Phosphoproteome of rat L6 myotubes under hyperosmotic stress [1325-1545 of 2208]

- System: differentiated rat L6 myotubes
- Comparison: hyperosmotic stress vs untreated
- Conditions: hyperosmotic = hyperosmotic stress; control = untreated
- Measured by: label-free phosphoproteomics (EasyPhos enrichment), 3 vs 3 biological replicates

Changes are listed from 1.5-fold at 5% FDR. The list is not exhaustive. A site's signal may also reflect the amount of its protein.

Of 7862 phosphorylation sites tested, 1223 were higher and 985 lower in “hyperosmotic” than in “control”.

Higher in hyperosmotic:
Protein transport protein sec16 (Sec16a S2041) [D3ZN76]: 2.4-fold, 3/3 agree; GRB2-associated-binding protein 2 (Gab2 S149) [Q9EQH1]: 2.4-fold, 2/2 agree; Bcl2-associated agonist of cell death (Bad S171) [O35147]: 2.4-fold, 3/3 agree; Tetratricopeptide repeat protein 1 (Ttc1 S23) [Q66H09]: 2.4-fold, 3/3 agree; Fam134c protein (Retreg3 S313) [B2GV94]: 2.4-fold, 3/3 agree; Partitioning defective 3 homolog (Pard3 S924) [Q9Z340]: 2.4-fold, 3/3 agree; EH domain binding protein 1-like 1 (Ehbp1l1 S1363) [A0A0G2K6R8]: 2.4-fold, 3/3 agree; C-type lectin domain containing 16A (Clec16a S844) [A0A0G2KA14]: 2.4-fold, 3/3 agree.
Thymosin beta-4 (Tmsb4x T23) [P62329]: 2.4-fold, 3/3 agree; Neuron navigator 1 (Nav1 S1039) [D4A5I4]: 2.4-fold, 3/3 agree; Ahnak2 S5118 [F1LUD3]: 2.4-fold, 3/3 agree; Moesin (Msn S576) [O35763]: 2.4-fold, 3/3 agree; Bromodomain and WD repeat-containing protein 1 (Brwd1 S1608 and/or S1610) [D4AAI9]: 2.4-fold, 3/3 agree; Stromal interaction molecule 1 (Stim1 S257) [P84903]: 2.4-fold, 3/3 agree; Inositol polyphosphate-5-phosphatase F (Inpp5f S910) [D3ZKG7]: 2.4-fold, 2/2 agree; TBC1 domain family member 1 (Tbc1d1 S699) [D4AC16]: 2.4-fold, 3/3 agree.
Rho guanine nucleotide exchange factor 2 (Arhgef2 S885) [Q5FVC2]: 2.4-fold, 3/3 agree; Torsin-1A-interacting protein 1 (Tor1aip1 S316) [Q5PQX1]: 2.4-fold, 2/2 agree; SET binding factor 1 (Sbf1 S20) [M0RAP5]: 2.4-fold, 3/3 agree; Protein pelota homolog (Pelo S55) [Q5XIP1]: 2.4-fold, 3/3 agree; Nuclear FMR1 interacting protein 2 (Nufip2 S112) [D3ZC82]: 2.4-fold, 3/3 agree; Reticulon-4 (Rtn4 S329) [Q9JK11]: 2.4-fold, 3/3 agree; Heat shock protein beta-1 (Hspb1 S90) [P42930]: 2.4-fold, 3/3 agree; Receptor expression-enhancing protein 5 (Reep5 S188) [B2RZ37]: 2.3-fold, 3/3 agree.
AHNAK nucleoprotein (Ahnak S116) [A0A0G2JUA5]: 2.3-fold, 3/3 agree; La ribonucleoprotein 4B (Larp4b S498) [D3ZF45]: 2.3-fold, 3/3 agree; Nestin (Nes S642) [P21263]: 2.3-fold, 3/3 agree; Mageb4 S83 [E9PSY2]: 2.3-fold, 2/2 agree; Thymosin beta-10 (Tmsb10 T23) [P63312]: 2.3-fold, 3/3 agree; cAMP-regulated phosphoprotein 19 (Arpp19 S2) [Q712U5]: 2.3-fold, 3/3 agree; Atxn2l protein (Atxn2l S594) [B3DMA1]: 2.3-fold, 3/3 agree; Protein LYRIC (Mtdh S294) [Q9Z1W6]: 2.3-fold, 3/3 agree.
Mast2 S23 [D3ZAR2]: 2.3-fold, 3/3 agree; Protein IWS1 homolog (Iws1 S367) [Q3SWT4]: 2.3-fold, 3/3 agree; Inner nuclear membrane protein Man1 (Lemd3 S144) [F1LWZ8]: 2.3-fold, 3/3 agree; SHC-transforming protein 3 (Shc3 S479) [O70143]: 2.3-fold, 3/3 agree; SHC-transforming protein 3 (Shc3 S474) [O70143]: 2.3-fold, 3/3 agree; LIM domain binding 3 (Ldb3 S267) [A0A096MJ01]: 2.3-fold, 3/3 agree; Transmembrane protein 230 (Tmem230 S24) [Q5BJP5]: 2.3-fold, 3/3 agree; Nestin (Nes S1068) [P21263]: 2.3-fold, 3/3 agree.
Nestin (Nes S1071) [P21263]: 2.3-fold, 3/3 agree; Sequestosome-1 (Sqstm1 S354) [O08623]: 2.3-fold, 3/3 agree; Pleckstrin homology-like domain family A member 3 (Phlda3 S117) [Q5PQT7]: 2.3-fold, 3/3 agree; Lamin B2 (Lmnb2 S447) [D3ZLC1]: 2.3-fold, 3/3 agree; Solute carrier family 12 member 4 (Slc12a4 S967) [Q63632]: 2.3-fold, 3/3 agree; Rho GTPase-activating protein 35 (Arhgap35 S1179) [P81128]: 2.3-fold, 3/3 agree; Breast cancer anti-estrogen resistance protein 3 homolog (Bcar3 S370) [D3ZAZ5]: 2.3-fold, 3/3 agree; Cytoplasmic dynein 1 intermediate chain 2 (Dync1i2 S92) [Q62871]: 2.3-fold, 3/3 agree.
Troponin T, fast skeletal muscle (Tnnt3 S157) [P09739]: 2.3-fold, 3/3 agree; Mediator of RNA polymerase II transcription subunit 24 (Med24 S860) [Q4V8B3]: 2.3-fold, 3/3 agree; Pleckstrin homology domain containing A7 (Plekha7 S791) [A0A0G2K6Z8]: 2.3-fold, 2/2 agree; Amino acid transporter heavy chain SLC3A2 (Slc3a2 S2) [Q794F9]: 2.3-fold, 3/3 agree; Microtubule-actin cross-linking factor 1 (Macf1 S1578) [D3ZHV2]: 2.3-fold, 3/3 agree; Epidermal growth factor receptor kinase substrate 8 (Eps8 S815) [F1M3L7]: 2.3-fold, 3/3 agree; A-kinase anchor protein 6 (Akap6 S1653) [Q9WVC7]: 2.3-fold, 3/3 agree; Syndecan-2 (Sdc2 S187) [P34900]: 2.3-fold, 3/3 agree.
Serine/threonine-protein kinase N1 (Pkn1 S377) [Q63433]: 2.3-fold, 3/3 agree; protein-serine/threonine phosphatase (Ssh1 S923) [F1LWM1]: 2.3-fold, 3/3 agree; AHNAK nucleoprotein (Ahnak T424) [A0A0G2JUA5]: 2.3-fold, 3/3 agree; Activated RNA polymerase II transcriptional coactivator p15 (Sub1 S17) [Q63396]: 2.3-fold, 3/3 agree; Cyclin-L1 (Ccnl1 T326) [Q9R1Q2]: 2.3-fold, 3/3 agree; Protein TANC1 (Tanc1 S1662) [Q6F6B3]: 2.3-fold, 3/3 agree; Kinesin-associated protein 3 (Kifap3 S58) [D3ZWA5]: 2.3-fold, 3/3 agree; Protein capicua homolog (Cic S899) [D4A853]: 2.3-fold, 3/3 agree.
Acetyl-CoA carboxylase 1 (Acaca S79) [P11497]: 2.3-fold, 3/3 agree; Splicing factor 3b, subunit 2 (Sf3b2 S292) [D3ZMS1]: 2.3-fold, 3/3 agree; UV radiation resistance associated (Uvrag S492) [D3ZKE1]: 2.3-fold, 3/3 agree; GRB2-associated-binding protein 2 (Gab2 S600) [Q9EQH1]: 2.3-fold, 3/3 agree; Unconventional myosin-Ie (Myo1e S1001) [Q63356]: 2.3-fold, 3/3 agree; Conserved oligomeric Golgi complex subunit 3 (Cog3 S536) [Q5XHZ8]: 2.3-fold, 3/3 agree; A-kinase anchor protein 2 (Akap2 S122) [Q5U301]: 2.3-fold, 3/3 agree; Adenylate cyclase type 9 (Adcy9 S610) [M0R5U4]: 2.3-fold, 2/2 agree.
Prothymosin alpha (Ptma S9) [P06302]: 2.3-fold, 3/3 agree; Vesicle-associated membrane protein 3 (Vamp3/Vamp2/Vamp1 S48) [P63025]: 2.3-fold, 3/3 agree; Probable RNA polymerase II nuclear localization protein SLC7A6OS (Slc7a6os S304) [G3V8N8]: 2.3-fold, 3/3 agree; Apoptotic chromatin condensation inducer in the nucleus (Acin1 S385) [E9PST5]: 2.2-fold, 3/3 agree; Mageb4 S34 [E9PSY2]: 2.2-fold, 3/3 agree; Conserved oligomeric Golgi complex subunit 3 (Cog3 S533) [Q5XHZ8]: 2.2-fold, 3/3 agree; Protein kinase C epsilon type (Prkce S346 and/or S350) [P09216]: 2.2-fold, 3/3 agree; Epidermal growth factor receptor kinase substrate 8 (Eps8 S811) [F1M3L7]: 2.2-fold, 3/3 agree.
Protein deacetylase HDAC6 (Hdac6 S21) [A0A8I6GM68]: 2.2-fold, 3/3 agree; Microtubule-associated protein 1B (Map1b S1786) [P15205]: 2.2-fold, 3/3 agree; La ribonucleoprotein 1, translational regulator (Larp1 S610) [F1M062]: 2.2-fold, 3/3 agree; Par-3 family cell polarity regulator beta (Pard3b S746) [F1LW22]: 2.2-fold, 3/3 agree; Par-3 family cell polarity regulator beta (Pard3b S749) [F1LW22]: 2.2-fold, 3/3 agree; Spartin (Spart S500) [E9PT90]: 2.2-fold, 3/3 agree; Emerin (Emd S143) [Q63190]: 2.2-fold, 3/3 agree; Coronin-7 (Coro7 S459) [O35828]: 2.2-fold, 3/3 agree.
Reticulon-4 (Rtn4 S954) [Q9JK11]: 2.2-fold, 3/3 agree; Pleckstrin homology domain containing A7 (Plekha7 S469) [A0A0G2K6Z8]: 2.2-fold, 3/3 agree; Nuclear receptor coactivator 3 (Ncoa3 S251) [Q9EPU2]: 2.2-fold, 3/3 agree; Sad1 and UNC84 domain containing 1 (Sun1 S121) [A0A0G2K016]: 2.2-fold, 3/3 agree; Serine/threonine-protein kinase 24 (Stk24 S4) [B0LT89]: 2.2-fold, 3/3 agree; Serine/threonine-protein phosphatase 2A 56 kDa regulatory subunit (Ppp2r5d S566) [F1MAA3]: 2.2-fold, 2/2 agree; non-specific serine/threonine protein kinase (Srpk2 S490) [B1WBT4]: 2.2-fold, 3/3 agree; non-specific serine/threonine protein kinase (Srpk2 S487) [B1WBT4]: 2.2-fold, 3/3 agree.
Microtubule-associated protein 4 (Map4 T899) [Q5M7W5]: 2.2-fold, 3/3 agree; Transcription factor 12 (Tcf12 S333) [P51514]: 2.2-fold, 2/2 agree; Heterogeneous nuclear ribonucleoprotein M (Hnrnpm S578) [Q62826]: 2.2-fold, 3/3 agree; EH domain binding protein 1 (Ehbp1 S655) [F1LVX2]: 2.2-fold, 2/2 agree; Nascent polypeptide associated complex subunit alpha (Naca S521) [M0R9L0]: 2.2-fold, 3/3 agree; Fibulin-2 (Fbln2 S574) [G3V6X1]: 2.2-fold, 3/3 agree; Coiled-coil domain-containing protein 8 (Ccdc8 S226) [P62521]: 2.2-fold, 3/3 agree; Aurora kinase B (Aurkb S47) [O55099]: 2.2-fold, 3/3 agree.
Voltage-dependent L-type calcium channel subunit alpha (Cacna1s S393) [Q02485]: 2.2-fold, 3/3 agree; Optineurin (Optn S217) [Q8R5M4]: 2.2-fold, 3/3 agree; Plectin (Plec S4392) [P30427]: 2.2-fold, 3/3 agree; Coiled-coil domain-containing protein 86 (Ccdc86 S81) [Q5XIB5]: 2.2-fold, 2/2 agree; Guanylate cyclase soluble subunit alpha-1 (Gucy1a1 S107) [P19686]: 2.2-fold, 2/2 agree; Sad1 and UNC84 domain containing 1 (Sun1 S124) [A0A0G2K016]: 2.2-fold, 3/3 agree; AMP deaminase 2 (Ampd2 S135) [Q02356]: 2.2-fold, 3/3 agree.

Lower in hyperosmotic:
PPFIA binding protein 1 (Ppfibp1 S601) [A0A0G2K781]: 2-fold, 3/3 agree; Caveolae-associated protein 1 (Cavin1 S173 and/or S177) [P85125]: 2-fold, 3/3 agree; Double-stranded RNA-binding protein Staufen homolog 2 (Stau2 S487) [Q68SB1]: 2-fold, 3/3 agree; Zinc finger protein 106 (Zfp106 S1367) [A0A0G2K2F8]: 2-fold, 3/3 agree; RPTOR independent companion of MTOR, complex 2 (Rictor S1373 and/or S1376) [F1M4J0]: 2-fold, 3/3 agree; Proton myo-inositol cotransporter (Slc2a13 S634) [Q921A2]: 2-fold, 3/3 agree; Pleckstrin homology-like domain, family B, member 2 (Phldb2 S73) [D3ZTL3]: 2-fold, 3/3 agree; Protein phosphatase 1 regulatory subunit 12A (Ppp1r12a S445) [Q10728]: 2-fold, 3/3 agree; Microtubule-associated protein 4 (Map4 T848) [Q5M7W5]: 2-fold, 3/3 agree; Zinc finger, MYND-type containing 8 (Zmynd8 S481) [A0A0G2K9F7]: 2-fold, 2/2 agree; Cysteine and glycine-rich protein 3 (Csrp3 S95) [P50463]: 2-fold, 3/3 agree; Serine/threonine/tyrosine interacting like 2 (Styxl2 S429) [D3ZRM0]: 2-fold, 3/3 agree; non-specific serine/threonine protein kinase (Srpk3 S357) [A0A0G2KAH6]: 2-fold, 3/3 agree; Serine/arginine repetitive matrix 2 (Srrm2 S1500) [A0A0G2K2M9]: 2-fold, 3/3 agree; Microtubule-associated protein 1B (Map1b S1772) [P15205]: 2-fold, 3/3 agree; cAMP-dependent protein kinase type II-alpha regulatory subunit (Prkar2a S97) [P12368]: 2-fold, 3/3 agree; Thyroid hormone receptor-associated protein 3 (Thrap3 S248) [Q5M7V8]: 2-fold, 3/3 agree; ATP-binding cassette sub-family F member 1 (Abcf1 S105) [Q6MG08]: 2-fold, 3/3 agree; Phosphatase and actin regulator (Phactr4 S143) [M0R7T1]: 2-fold, 2/2 agree; Cyclin-dependent kinase 12 (Cdk12 S324) [Q3MJK5]: 2-fold, 2/2 agree; Replication factor C subunit 1 (Rfc1 S108 and/or T110) [A0A0G2JVK8]: 2-fold, 3/3 agree; Signal-induced proliferation-associated 1-like protein 1 (Sipa1l1 S1609) [O35412]: 2-fold, 3/3 agree; Cyclin-L1 (Ccnl1 S353) [Q9R1Q2]: 2-fold, 3/3 agree; Rho guanine nucleotide exchange factor 6 (Arhgef6/Arhgef7 S649) [Q5XXR3]: 2-fold, 3/3 agree; Regulation of nuclear pre-mRNA domain containing 2 (Rprd2 S929) [A0A0G2JTD1]: 2-fold, 2/2 agree; Iron-sulfur cluster assembly enzyme ISCU (Iscu S14 and/or S20) [B2RZ79]: 2-fold, 3/3 agree; Homeobox protein Hox-C10 (Hoxc10 S206 and/or S210) [G3V815]: 2-fold, 3/3 agree.
Cardiac-enriched FHL2-interacting protein (CEFIP S1200) [M0RD54]: 1.9-fold, 3/3 agree; Zinc finger and BTB domain containing 21 (Zbtb21 S463) [D3ZVF2]: 1.9-fold, 3/3 agree; Gap junction alpha-1 protein (Gja1 S364) [P08050]: 1.9-fold, 3/3 agree; Tetratricopeptide repeat protein 7A (Ttc7a S690 and/or T693) [B4F7D1]: 1.9-fold, 3/3 agree; Sodium bicarbonate cotransporter 3 (Slc4a7 S320) [Q9R1N3]: 1.9-fold, 3/3 agree; Pleckstrin homology domain containing O2 (Plekho2 S394) [D3Z9K4]: 1.9-fold, 3/3 agree; Protein LYRIC (Mtdh S456) [Q9Z1W6]: 1.9-fold, 3/3 agree; Pleckstrin homology-like domain, family B, member 2 (Phldb2 S199) [D3ZTL3]: 1.9-fold, 3/3 agree; Casein kinase I isoform delta (Csnk1d S382) [Q06486]: 1.9-fold, 3/3 agree; Ahnak2 S3886 [F1LUD3]: 1.9-fold, 3/3 agree; 60S ribosomal export protein NMD3 (Nmd3 S468) [F7ERL4]: 1.9-fold, 3/3 agree; CDC42 effector protein 4 (Cdc42ep4 S136) [B1WC33]: 1.9-fold, 3/3 agree; Erbb2 interacting protein (Erbin S1039) [M0R9T2]: 1.9-fold, 3/3 agree; Biogenesis of lysosome-related organelles complex 1 subunit 3 (Bloc1s3 T59 and/or S61) [D4A3V6]: 1.9-fold, 3/3 agree; Cytosolic phospholipase A2 (Pla2g4a S434) [P50393]: 1.9-fold, 3/3 agree; Thymosin beta-10 (Tmsb10 T34) [P63312]: 1.9-fold, 2/2 agree; Tripartite motif-containing protein 2 (Trim2 S456 and/or S459) [D3ZQG6]: 1.9-fold, 2/2 agree; Synergin gamma (Synrg S1021) [Q9JKC9]: 1.9-fold, 3/3 agree; Dedicator of cytokinesis 7 (Dock7 S896) [A0A0G2K3H2]: 1.9-fold, 3/3 agree; Prelamin-A/C (Lmna S398) [P48679]: 1.9-fold, 3/3 agree; FERM, ARHGEF and pleckstrin domain-containing protein 1 (Farp1 S427) [F1LYQ8]: 1.9-fold, 3/3 agree; Thyroid hormone receptor-associated protein 3 (Thrap3 S264) [Q5M7V8]: 1.9-fold, 3/3 agree; Erbb2 interacting protein (Erbin S1042) [M0R9T2]: 1.9-fold, 3/3 agree; Serine/arginine repetitive matrix 2 (Srrm2 S295) [A0A0G2K2M9]: 1.9-fold, 3/3 agree; Cytoplasmic linker associated protein 1 (Clasp1 S558) [A0A0G2JTD7]: 1.9-fold, 3/3 agree; LIM domain 7 (Lmo7 S1053) [A0A0G2K8R3]: 1.9-fold, 3/3 agree; ATPase family AAA domain-containing protein 2 (Atad2 S322 and/or S327) [D3ZJD2]: 1.9-fold, 2/2 agree.
Caveolae-associated protein 1 (Cavin1 S204 and/or S205) [P85125]: 1.9-fold, 3/3 agree; cAMP regulated phosphoprotein 21 (Arpp21 S342) [D3ZQR3]: 1.9-fold, 3/3 agree; AKT1 substrate 1 (Akt1s1 S213) [D3ZH75]: 1.9-fold, 3/3 agree; Bicaudal D homolog 2 (Drosophila), isoform CRA_a (Bicd2 S411) [Q712J3]: 1.9-fold, 3/3 agree; Guanine nucleotide-binding protein-like 1 (Gnl1 S32 and/or S34) [Q6MG06]: 1.9-fold, 3/3 agree; Probable E3 ubiquitin-protein ligase IRF2BPL (Irf2bpl S646) [Q5EIC4]: 1.9-fold, 3/3 agree; Ube2j1 S40 [A0A096MJH0]: 1.9-fold, 3/3 agree; DOP1 leucine zipper like protein B (Dop1b S714) [A0A0G2JXD9]: 1.9-fold, 3/3 agree; Nucleosome assembly protein 1-like 4 (Nap1l4 S54) [Q5U2Z3]: 1.9-fold, 2/2 agree; Serine/arginine repetitive matrix 2 (Srrm2 S451) [A0A0G2K2M9]: 1.9-fold, 3/3 agree; WD repeat-containing protein 20 (Wdr20 S445) [D3ZVJ9]: 1.9-fold, 3/3 agree; Erythrocyte membrane protein band 4.1-like 2 (Epb41l2 S195) [D3ZAY7]: 1.9-fold, 3/3 agree; Pleckstrin and Sec7 domain containing 3 (Psd3 S481 and/or S490) [D4A404]: 1.9-fold, 3/3 agree; Bromodomain and WD repeat-containing protein 1 (Brwd1 S1890) [D4AAI9]: 1.9-fold, 3/3 agree; Protein PRRC2A (Prrc2a S363) [Q6MG48]: 1.9-fold, 3/3 agree; DNA helicase (Mcm2 S42) [D3ZP96]: 1.9-fold, 3/3 agree; Regulation of nuclear pre-mRNA domain containing 2 (Rprd2 S931) [A0A0G2JTD1]: 1.9-fold, 3/3 agree; SR-related CTD-associated factor 11 (Scaf11 S448) [D4ABH1]: 1.9-fold, 3/3 agree; Protein cordon-bleu (Cobl S356) [D3ZUI5]: 1.9-fold, 2/2 agree; Auxilin (Dnajc6 S568) [D4A0I5]: 1.9-fold, 3/3 agree; Auxilin (Dnajc6 S564) [D4A0I5]: 1.9-fold, 3/3 agree; Dedicator of cytokinesis 5 (Dock5 S1765) [F1LVA9]: 1.9-fold, 3/3 agree; PPFIA binding protein 1 (Ppfibp1 S658) [A0A0G2K781]: 1.9-fold, 3/3 agree; Atos homolog protein B (Atosb S254 and/or S255) [Q5PQM8]: 1.9-fold, 3/3 agree; RB1-inducible coiled-coil protein 1 (Rb1cc1 S261) [D3ZHK4]: 1.9-fold, 3/3 agree; G patch domain containing 2 (Gpatch2 S116 and/or S118) [F7FA15]: 1.9-fold, 3/3 agree; CDC42 effector protein 4 (Cdc42ep4 S140) [B1WC33]: 1.9-fold, 3/3 agree.
Paralemmin-1 (Palm T145) [Q920Q0]: 1.9-fold, 3/3 agree; AHNAK nucleoprotein (Ahnak S5316) [A0A0G2JUA5]: 1.9-fold, 3/3 agree; Centrosomal protein of 170 kDa (Cep170 S880) [D3ZET9]: 1.9-fold, 3/3 agree; Splicing factor YJU2 (Yju2 S308) [A2VD11]: 1.9-fold, 3/3 agree; Splicing factor YJU2 (Yju2 S311 and/or S313) [A2VD11]: 1.9-fold, 3/3 agree; Cdc42-interacting protein 4 (Trip10 S296) [P97531]: 1.9-fold, 2/2 agree; 26S proteasome non-ATPase regulatory subunit 1 (Psmd1 T311 and/or S315) [O88761]: 1.9-fold, 3/3 agree; PDZ domain-containing protein 2 (Pdzd2 S958) [Q9QZR8]: 1.9-fold, 3/3 agree; E3 ubiquitin-protein ligase UBR4 (Ubr4 T2715) [Q2TL32]: 1.8-fold, 3/3 agree; Nestin (Nes S861) [P21263]: 1.8-fold, 3/3 agree; A0A0U1RRV0 T231: 1.8-fold, 3/3 agree; Uncharacterized protein KIAA0930 homolog (Q4G008 T293): 1.8-fold, 3/3 agree; Afadin (Afdn S1282) [O35889]: 1.8-fold, 3/3 agree; Signal-induced proliferation-associated 1-like protein 1 (Sipa1l1 S1726) [O35412]: 1.8-fold, 3/3 agree; Neuron navigator 1 (Nav1 S1229) [D4A5I4]: 1.8-fold, 3/3 agree; Band 4.1-like protein 1 (Epb41l1 S648 and/or S650) [Q9WTP0]: 1.8-fold, 3/3 agree; UTP18 small subunit processome component (Utp18 S114) [D3ZNH2]: 1.8-fold, 3/3 agree; UTP18 small subunit processome component (Utp18 S111) [D3ZNH2]: 1.8-fold, 3/3 agree; cAMP regulated phosphoprotein 21 (Arpp21 S408) [D3ZQR3]: 1.8-fold, 3/3 agree; Hexim2 S75 [B2RZ69]: 1.8-fold, 3/3 agree; ORC ubiquitin ligase 1 (Obi1 S210) [D3ZAB6]: 1.8-fold, 3/3 agree; MAP/microtubule affinity-regulating kinase 3 (Mark3 S469) [Q8VHF0]: 1.8-fold, 3/3 agree; Ankyrin repeat and SAM domain-containing protein 3 (Anks3 S2 and/or S5) [Q5M9H0]: 1.8-fold, 3/3 agree; Sorting nexin 29 (Snx29 S649) [D3ZMN5]: 1.8-fold, 3/3 agree; Histone-lysine N-methyltransferase (Nsd1 S175 and/or S178) [D4AA06]: 1.8-fold, 3/3 agree; RNA demethylase ALKBH5 (Alkbh5 S372) [D3ZKD3]: 1.8-fold, 3/3 agree; Serine/arginine-rich splicing factor 1 (Srsf1 S201) [D4A9L2]: 1.8-fold, 3/3 agree.
Ankycorbin (Rai14 S318) [Q5U312]: 1.8-fold, 3/3 agree; Protein PRRC2A (Prrc2a S1007) [Q6MG48]: 1.8-fold, 3/3 agree.